# Caenorhabditis elegans ndc-80 Kinetochore protein ndc-80

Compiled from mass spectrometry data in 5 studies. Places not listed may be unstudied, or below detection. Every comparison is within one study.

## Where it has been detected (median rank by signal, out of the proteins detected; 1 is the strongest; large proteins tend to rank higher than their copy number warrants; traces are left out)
- whole body: #2700 of 5700 (2 studies, 2000 to 3300)
- young adult: #3000 of 5200 (2 studies, 2400 to 3700)
- whole animal: #3900 of 6000 (1 study)

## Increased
- whole Caenorhabditis elegans worms | ufd-3 mutant vs wild type | 1.8-fold (n=3)
- whole adult Caenorhabditis elegans worms fed E. coli HT115 | adult day 12 vs adult day 2, both control RNAi | 6.1-fold (n=5)
- 1-day-old adult Caenorhabditis elegans sek-1 mutant worms | cisplatin (300 ug/ml, 6 h) vs untreated, in sek-1 mutants | 1.4-fold (n=4)

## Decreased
- whole adult Caenorhabditis elegans worms fed E. coli HT115 | tif-1A RNAi vs control RNAi at adult day 12 | 1.6-fold (n=5)